## Homo sapiens CILP2 (Cartilage intermediate layer protein 2)

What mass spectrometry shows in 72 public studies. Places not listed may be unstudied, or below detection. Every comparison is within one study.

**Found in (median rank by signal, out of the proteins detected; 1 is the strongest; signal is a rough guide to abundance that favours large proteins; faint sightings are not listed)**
- outer annulus fibrosus: rank 20 of 1500 (1 study)
- intervertebral disc: rank 16 of 750 (2 studies, 12 to 20)
- NP/inner annulus fibrosus: rank 20 of 990 (1 study)
- inner annulus fibrosus: rank 20 of 970 (1 study)
- articular cartilage middle zone: rank 10 of 110 (1 study)
- articular cartilage: rank 25 of 630 (3 studies, 22 to 51)
- articular cartilage deep zone: rank 11 of 99 (1 study)
- nucleus pulposus: rank 24 of 450 (2 studies, 19 to 29)
- articular cartilage superficial zone: rank 14 of 120 (1 study)
- annulus fibrosus: rank 16 of 100 (1 study)
- palmar fascia: rank 25 of 160 (1 study)
- muscle-tendon tissue: rank 130 of 3000 (1 study)
- cartilage: rank 99 of 620 (1 study)
- cartilage chondrocytes: rank 340 of 3100 (1 study)
- articular chondrocytes: rank 560 of 7200 (1 study)
- urine: rank 330 of 900 (11 studies, middle half 270 to 350)
- mitral valve: rank 530 of 1900 (2 studies, 180 to 870)
- amniotic fluid: rank 610 of 1800 (1 study)
- aortic valve: rank 940 of 3800 (1 study)
- blood plasma: rank 540 of 1100 (2 studies, 360 to 720)
- pancreatic stroma: rank 1400 of 5300 (1 study)
- pancreatic β-like cell spheroids: rank 930 of 2400 (1 study)
- meninges: rank 1200 of 3100 (1 study)
- midbrain organoids: rank 1800 of 6300 (1 study)
- tonsil: rank 1600 of 5000 (1 study)
- femoral artery: rank 1600 of 3600 (1 study)
- lung tumor: rank 2600 of 6800 (2 studies, 1300 to 3900)
- exocrine pancreas parenchyma: rank 2500 of 5900 (1 study)
- CD4+CCR6+ T cells: rank 2300 of 5000 (1 study)
- retinal pigment epithelium: rank 3000 of 7100 (1 study)
- vertebra: rank 3100 of 5700 (1 study)
- skull bone marrow: rank 2800 of 4300 (1 study)
- thoracic aorta: rank 3500 of 6800 (1 study)
- vertebra bone marrow: rank 3300 of 5400 (1 study)
- breast tumor: rank 3200 of 4900 (1 study)
- induced neurons: rank 4200 of 8000 (2 studies, 4000 to 4400)
- synovial fibroblasts: rank 3900 of 6000 (1 study)
- lung: rank 4900 of 8800 (1 study)
- cerebral organoids: rank 4700 of 7800 (1 study)
- placenta barrier model: rank 4800 of 7000 (1 study)
- D283 Med cells: rank 6600 of 9600 (1 study)

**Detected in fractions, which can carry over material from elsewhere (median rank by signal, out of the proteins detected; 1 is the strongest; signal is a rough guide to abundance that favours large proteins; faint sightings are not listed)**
- palmar fascia, decellularized extracellular matrix: rank 24 of 430 (1 study)
- Achilles tendon, fascicles: rank 14 of 59 (1 study)
- anterior tibialis tendon, fascicles: rank 18 of 78 (1 study)
- articular cartilage explants, culture medium: rank 44 of 460 (1 study)
- palmar fascia, culture medium: rank 27 of 140 (1 study)
- H1975 cells, culture medium: rank 88 of 1200 (1 study)
- osteochondral explant culture medium, culture medium: rank 79 of 450 (1 study)
- HCT116 cells, culture medium: rank 400 of 2500 (1 study)
- blood plasma, depleted of abundant proteins: rank 500 of 2600 (2 studies, 470 to 540)
- MCF-7 cells, extracellular vesicles: rank 580 of 2100 (1 study)

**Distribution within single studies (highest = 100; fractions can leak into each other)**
- NCI-H1975 cells culture medium 100, NCI-H1437 cells culture medium 13, NCI-H23 cells culture medium 10

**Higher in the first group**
- about 31-33 weeks vs about 20 weeks of gestation, in albumin-depleted amniotic fluid from pregnant women: 1.3× (n=7)
- subarachnoid hemorrhage vs control, in cerebrospinal fluid from human patients: 1.7× (n=4)
- neoplastic parenchyma vs histologically healthy acinar parenchyma, in microdissected parenchymal regions of pancreas from pancreatic ductal adenocarcinoma patients: 2.1× (n=9)
- Ngn2-induced neurons (18 days) vs hiPSCs, in human hiPSC-derived Ngn2-induced neurons vs human hiPSCs: 17× (n=2)
- day 6 vs day 0 of neuronal differentiation, in H9 human embryonic stem cells differentiating into induced neurons by NGN2 induction: 1.3× (n=2)
- day 8 vs day 0 of neuronal differentiation, in H9 human embryonic stem cells differentiating into induced neurons by NGN2 induction: 1.6× (n=2)
- day 10 vs day 0 of neuronal differentiation, in H9 human embryonic stem cells differentiating into induced neurons by NGN2 induction: 2.5× (n=2)
- day 12 vs day 0 of neuronal differentiation, in H9 human embryonic stem cells differentiating into induced neurons by NGN2 induction: 3× (n=2); this study has 2 more such comparisons
- day 14 of neuronal induction vs undifferentiated iPSCs, in human iPSC-derived cells carrying doxycycline-inducible NGN2, cultured feeder-free: quantified only in Day 14 neurons (n=3)
- day 3 of neuronal differentiation vs undifferentiated iPSCs, in human KOLF2.1J iPSCs differentiated into neurons in culture: 2.1× (n=5)
- cisplatin-resistant vs cisplatin-sensitive, in human MDA-MB-231 triple-negative breast cancer cells: 1.7× (n=3)
- SETDB1 knockdown vs control siRNA, both with TGFb1, in conditioned medium of immortalized Duchenne muscular dystrophy human myotubes: quantified only in siSETDB1 + TGFb (n=3)
- differentiation for 10 days vs undifferentiated, wild type, in human SH-SY5Y neuroblastoma cells: 1.7× (n=3)

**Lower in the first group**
- COVID-19 patients vs healthy controls, in high-abundance-protein-depleted serum from adult humans: 1.6× (n=7)
- Inflachromene (5 days) vs untreated, in proliferative early-passage human IMR90 lung fibroblasts: quantified only in untreated (n=3)
- day 2 vs day 0 of neuronal differentiation, in H9 human embryonic stem cells differentiating into induced neurons by NGN2 induction: 1.4× (n=2)
- day 4 vs day 0 of neuronal differentiation, in H9 human embryonic stem cells differentiating into induced neurons by NGN2 induction: 1.5× (n=2)
- day 14 of neuronal differentiation vs undifferentiated iPSCs, in human KOLF2.1J iPSCs differentiated into neurons in culture: 2× (n=5)
- palbociclib (7 days) vs DMSO, in serum-free culture medium of human MDA-MB-231 breast cancer cells: 2× (n=3)
- 12 h after enzymatic dissociation vs undissociated monolayer, in human induced pluripotent stem cell-derived retinal pigment epithelium monolayers: 2× (n=3)
- 48 h after enzymatic dissociation vs undissociated monolayer, in human induced pluripotent stem cell-derived retinal pigment epithelium monolayers: 2.3× (n=3)
- CKD stage 3 vs healthy controls, in urine of adult people: 8.7× (n=6)
- CKD stage 5 vs healthy controls, in urine of adult people: 36× (n=6)
- CKD stage 5 vs CKD stage 1, in urine of adult people: 24× (n=9)
- recipients 4 weeks after transplantation vs donors before transplantation, in urine of people in living kidney transplantation: 2× (n=23)

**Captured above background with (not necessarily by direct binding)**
- biotinylated glycoproteins vs non-biotinylated background, TECPR2 mutant cells, in culture medium of human 293T cells: 36× (n=4)
- Ac4GalNAz-labelled pull-down vs vehicle (DMSO) pull-down, in streptavidin pull-downs of newly synthesized extracellular matrix proteins from human NCI-H358 lung carcinoma cells grown in decellularized rat lung scaffolds: quantified only in scaffold Ac4GalNAz (n=3)
- Ac4GalNAz-labelled pull-down vs vehicle (DMSO) pull-down, in streptavidin pull-downs of newly synthesized extracellular matrix proteins from human NCI-H358 lung carcinoma cell tumoroids: quantified only in tumoroid Ac4GalNAz (n=4)

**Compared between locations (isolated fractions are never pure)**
- interfascicular matrix vs fascicles, middle-aged Achilles tendon, in Homo sapiens Achilles tendon: 6.9× lower (n=5)
- interfascicular matrix vs fascicles, middle-aged anterior tibialis tendon, in Homo sapiens anterior tibialis tendon: 9× lower (n=4)
- subacromial bursa vs supraspinatus tendon, in Homo sapiens: 5.7× lower (n=7)
- fibroblast-like synoviocytes vs mesenchymal stromal cells, in Homo sapiens: 3.5× higher (n=5)